**Pggt1b – Geranylgeranyl transferase type-1 subunit beta in Mus musculus**

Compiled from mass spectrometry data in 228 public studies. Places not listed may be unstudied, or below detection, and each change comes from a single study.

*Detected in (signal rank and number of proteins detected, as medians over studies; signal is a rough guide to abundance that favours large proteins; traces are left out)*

- spinal cord stem cell cultures | rank 570 of 7700 (1 study)
- liver sinusoidal endothelial cells | rank 1400 of 6500 (1 study)
- nucleus pulposus | rank 1300 of 4300 (1 study)
- aorta | rank 1700 of 4800 (1 study)
- podocytes | rank 2100 of 7400 (1 study)
- adipose tissue | rank 2100 of 6500 (1 study)
- naive CD4+ T cells | rank 1700 of 4200 (2 studies, 1400 to 2000)
- calvarial osteoblasts | rank 1900 of 4800 (1 study)
- glomeruli | rank 2600 of 9700 (1 study)
- cerebellum | rank 2200 of 6500 (2 studies, 1200 to 3100)
- cancer-associated fibroblasts | rank 2000 of 5500 (1 study)
- microglia | rank 2100 of 6300 (7 studies, 1800 to 2600)
- MIN6 cells | rank 2600 of 8300 (1 study)
- thoracic aorta | rank 2600 of 7900 (1 study)
- paw skin | rank 2400 of 6900 (2 studies, 2200 to 2700)
- brain endothelial cells | rank 2100 of 5200 (2 studies, 1800 to 2500)
- lens fiber cells | rank 1400 of 2300 (1 study)
- cultured microglia | rank 2500 of 7000 (1 study)
- lung | rank 2600 of 6800 (10 studies, middle half 2400 to 3600)
- heart left ventricle | rank 2300 of 5100 (1 study)
- Th17 cells | rank 2500 of 6000 (1 study)
- colon | rank 3000 of 8200 (4 studies, 1600 to 3800)
- bone marrow inflammatory monocytes | rank 2700 of 6700 (1 study)
- glomerulus | rank 2400 of 5100 (2 studies, 2000 to 2800)
- preosteoclasts | rank 2500 of 5600 (1 study)
- γδT17 cells | rank 2600 of 6100 (1 study)
- kidney glomerulus | rank 3200 of 8800 (1 study)
- spinal cord macrophages | rank 3100 of 8400 (1 study)
- IMG microglial cells | rank 3000 of 7700 (2 studies, 2800 to 3200)
- gonadal adipose tissue | rank 2800 of 6400 (1 study)
- skin fibroblasts | rank 2600 of 5400 (1 study)
- left ventricle | rank 2600 of 5000 (2 studies, 2500 to 2600)
- testis | rank 3200 of 7800 (4 studies, 2900 to 3500)
- small intestine | rank 3000 of 6900 (1 study)
- skeletal muscle | rank 2500 of 4600 (5 studies, 1900 to 4300)
- gastrocnemius muscle | rank 2400 of 4100 (3 studies, 2300 to 3100)
- heart | rank 2800 of 5700 (6 studies, 2300 to 3400)
- B16-F10 cells | rank 3200 of 7400 (1 study)
- soleus muscle | rank 2700 of 5000 (3 studies, 2600 to 3500)
- jejunum | rank 3300 of 7600 (2 studies, 3100 to 3500)
- cortex | rank 3100 of 6700 (1 study)
- bone marrow neutrophils | rank 2200 of 3400 (1 study)
- MH22a cells | rank 3100 of 6300 (1 study)
- MutuDC cells | rank 3100 of 6400 (1 study)
- peritoneal macrophages | rank 3200 of 6800 (1 study)
- CD4+ T cells | rank 3300 of 7100 (5 studies, 2800 to 4300)
- sciatic nerve | rank 3300 of 7000 (3 studies, 2600 to 3700)
- bEnd.3 cells | rank 2900 of 5300 (2 studies, 2500 to 3200)
- splenic red pulp macrophages | rank 3200 of 6400 (1 study)
- B cells | rank 3200 of 6800 (2 studies, 3100 to 3400)
- spleen | rank 3600 of 8100 (7 studies, 2200 to 3800)
- natural killer cells | rank 2800 of 4600 (1 study)
- BV-2 cells | rank 3700 of 8100 (1 study)
- activated CD4+ T cells | rank 2800 of 4600 (2 studies, 2500 to 3000)
- stomach | rank 3600 of 7700 (3 studies, 3100 to 4000)
- distal colon | rank 3200 of 6000 (1 study)
- pancreatic cancer organoids | rank 3000 of 5100 (1 study)
- thymus | rank 3700 of 8000 (1 study)
- subcutaneous adipose tissue | rank 3900 of 8700 (1 study)
- bone marrow-derived macrophages | rank 3300 of 6300 (6 studies, 2400 to 4100)
- bone marrow | rank 3700 of 7600 (2 studies, 2500 to 4800)
- diaphragm | rank 3300 of 6100 (1 study)
- epididymal white adipose tissue | rank 3500 of 6700 (2 studies, 3000 to 3900)
- round spermatids | rank 3300 of 6100 (2 studies, 1900 to 4700)
- subcutaneous white adipose tissue | rank 3300 of 6100 (3 studies, 3000 to 3400)
- kidney tubules | rank 3300 of 6100 (2 studies, 3200 to 3400)
- midbrain | rank 3100 of 5100 (1 study)
- embryonic fibroblasts | rank 3600 of 6900 (11 studies, middle half 3400 to 4000)
- T cells | rank 3700 of 7400 (1 study)
- Pfa1 cells | rank 2800 of 4100 (1 study)
- neuroblastoma tumor | rank 4000 of 8200 (2 studies, 1900 to 6100)
- pancreatic epithelial cells | rank 3200 of 5400 (1 study)
- visceral adipose tissue | rank 4100 of 8700 (1 study)
- lung neutrophils | rank 2900 of 4200 (1 study)
- brown adipose tissue | rank 3700 of 7000 (2 studies, 3200 to 4200)
- tenocytes | rank 3500 of 6200 (1 study)
- activated B cells | rank 3900 of 7800 (2 studies, 3600 to 4300)
- mIMCD3 cells | rank 3300 of 5400 (1 study)
- Th2 cells | rank 3800 of 7100 (1 study)
- pancreatic islets | rank 4200 of 8500 (2 studies, 3100 to 5200)
- liver | rank 3500 of 6000 (29 studies, middle half 3300 to 3800)
- kidney | rank 3800 of 7000 (8 studies, middle half 3600 to 4100)
- cortical astrocytes | rank 3700 of 6500 (1 study)
- peritoneal mast cells | rank 3100 of 4700 (1 study)
- ileum | rank 3600 of 6100 (1 study)
- posterior presomitic mesoderm | rank 3900 of 7400 (1 study)
- proximal colon | rank 3500 of 5900 (1 study)
- NSC-34 cells | rank 3700 of 6300 (1 study)
- ovary | rank 3900 of 6900 (2 studies, 3600 to 4100)
- lung tumor | rank 3500 of 5500 (1 study)
- NIH-3T3 cells | rank 3800 of 6800 (1 study)
- hepatoma cells | rank 4300 of 8600 (1 study)
- large intestine | rank 4000 of 7300 (1 study)
- C2C12 cells | rank 3700 of 6100 (2 studies, 3000 to 4300)
- Ba/F3 cells | rank 3600 of 5700 (1 study)
- anterior presomitic mesoderm | rank 4100 of 7500 (1 study)
- RAW264.7 cells | rank 3600 of 5500 (2 studies, 3400 to 3700)
- spleen B cells | rank 3700 of 5900 (2 studies, 3400 to 4000)
- B16 cells | rank 3600 of 5600 (1 study)
- somites | rank 4200 of 7500 (1 study)
- cytotoxic T cells | rank 3800 of 6000 (1 study)
- spinal cord neural stem cells | rank 3600 of 5400 (1 study)
- immortalized bone marrow-derived macrophages | rank 3600 of 5400 (2 studies, 3000 to 4200)
- cardiac outflow tract | rank 3900 of 6200 (1 study)
- brain | rank 4300 of 7700 (6 studies, 1800 to 5400)
- lymph node T cells | rank 4100 of 7000 (1 study)
- intestine | rank 3900 of 6200 (2 studies, 2700 to 5100)
- CD8+ T cells | rank 4300 of 7400 (4 studies, 3500 to 4600)
- pancreas | rank 4400 of 7400 (2 studies, 4100 to 4600)
- retina | rank 4400 of 7300 (3 studies, 4200 to 5300)
- hippocampal neurons | rank 4400 of 7300 (2 studies, 3200 to 5600)
- lung fibroblasts | rank 4400 of 7100 (1 study)
- embryo | rank 3900 of 5700 (1 study)
- N9 microglia | rank 4200 of 6300 (1 study)
- embryonic stem cells | rank 4200 of 6400 (6 studies, 2600 to 5200)
- dorsal root ganglion | rank 4700 of 7900 (3 studies, 3100 to 5000)
- striatum | rank 4500 of 7000 (2 studies, 3600 to 5400)
- hematopoietic progenitor cells | rank 4400 of 6600 (1 study)
- cerebral cortex | rank 4500 of 6900 (4 studies, 3400 to 5100)
- CGR8 cells | rank 4200 of 6000 (1 study)
- hypothalamus | rank 4400 of 6700 (4 studies, 3900 to 4800)
- ML-1 cells | rank 4600 of 7100 (1 study)
- astrocytes | rank 4300 of 6200 (1 study)
- femur | rank 4300 of 6200 (1 study)
- muscle stem cells | rank 4600 of 6900 (1 study)
- colon epithelial cells | rank 4600 of 6800 (1 study)
- blood progenitor cells | rank 5300 of 8300 (1 study)
- forebrain | rank 5200 of 7600 (1 study)
- Hepa 1-6 cells | rank 5300 of 7800 (1 study)
- thalamus | rank 5700 of 8800 (1 study)
- primary neurons | rank 6100 of 9200 (1 study)

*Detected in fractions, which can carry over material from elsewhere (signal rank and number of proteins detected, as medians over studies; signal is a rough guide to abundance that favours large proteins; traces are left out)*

- bone marrow, cytoplasm | rank 2100 of 7300 (1 study)
- brain microvessels, microvascular fragments | rank 2600 of 9100 (1 study)

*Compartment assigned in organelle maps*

- cytoplasm | liver

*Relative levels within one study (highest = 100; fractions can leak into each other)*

- microglia 100, cultured microglia 53, BV-2 cells 32
- cerebellum 100, cerebral cortex 33
- spleen 100, heart 89, skeletal muscle 88, bone marrow 81, down to kidney 38
- paw skin 100, sciatic nerve 76, dorsal spinal cord 46, dorsal root ganglion 40
- fractions of neural stem cells: cytosol 100, whole 61, nucleus 2

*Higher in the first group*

- trametinib plus nintedanib (3 days) vs untreated, in secreted proteins in concentrated culture supernatant of mouse 9091 pancreatic cancer cells: 2.2x (n=3)
- trametinib plus nintedanib (7 days) vs untreated, in secreted proteins in concentrated culture supernatant of mouse 9091 pancreatic cancer cells: 2x (n=3)
- Dot1l knockout vs wild type, in mouse CD8 T cells activated and expanded in culture for 8 days: 1.5x (n=4)
- hepatocyte-specific Atg7 knockout vs control, in cytoplasmic fraction of livers from 3-month-old C57BL/6 mice: 1.6x
- 32 °C vs 37 °C, both in 350 mOsm/l medium, in quiescent primary lung fibroblasts from mice, grown to confluence in culture: 1.3x (n=2)
- IgE, IL-4 and IL-33 vs untreated, in cultured primary mouse mast cells: 1.5x (n=4)
- Ndufs4 knockout vs non-targeting control, in allograft tumors of mouse melanoma cells grown in C57BL/6 mice: 1.7x (n=4)
- tirapazamine-resistant subline (kept in 5 µM tirapazamine) vs parental line, in mouse MH22a hepatoma cells: 1.3x (n=3)

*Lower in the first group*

- wild-type C. rodentium-attached cells (6 dpi) vs uninfected, in EpCAM+ colonic epithelial cells sorted from distal colon of C57BL/6 mice: 1.9x (n=3)
- CRM12 C. rodentium-attached cells (6 dpi) vs uninfected, in EpCAM+ colonic epithelial cells sorted from distal colon of C57BL/6 mice: 2x (n=3)
- CYLD-deficient vs wild-type, day 4 of reprogramming, in mouse embryonic fibroblasts and early iPSC colonies during reprogramming with Yamanaka factors: quantified only in WT day 4 (n=3)
- Clpp knockout vs control, both with non-targeting siRNA, in immortalized mouse embryonic fibroblasts: quantified only in control (n=3)
- Lonp1 siRNA knockdown (48 h) vs non-targeting siRNA, in immortalized mouse embryonic fibroblasts: quantified only in control (n=3)
- Clpp knockout plus Lonp1 knockdown vs control, in immortalized mouse embryonic fibroblasts: quantified only in control (n=3)
- wild-type Citrobacter rodentium infection vs uninfected, in intestinal epithelial cells isolated from the colon of mice: 1.6x (n=2)

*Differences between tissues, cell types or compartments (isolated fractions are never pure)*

- MoVes vs large EVs, in extracellular vesicles from mouse 4T1 breast cancer cells: 4.7x lower (n=3)
- kidney vs brain, in Mus musculus: 1.4x higher (n=2)
- liver vs brain, in Mus musculus: 1.3x higher (n=2)
- lung vs liver, ZT7, in Mus musculus nuclear extract: 1.9x higher (n=3)
- nucleus vs whole cell input, in mouse neural stem cells: 24x lower (n=4)
- nucleus vs cytosol, in mouse neural stem cells: 41x lower (n=4)

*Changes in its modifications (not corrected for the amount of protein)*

- S12 phosphorylation (Q8BUY9): human ULK1 re-expression vs vector control, both starved in HBSS, in ULK1/ULK2 double knockout mouse embryonic fibroblasts: 10x higher (n=5)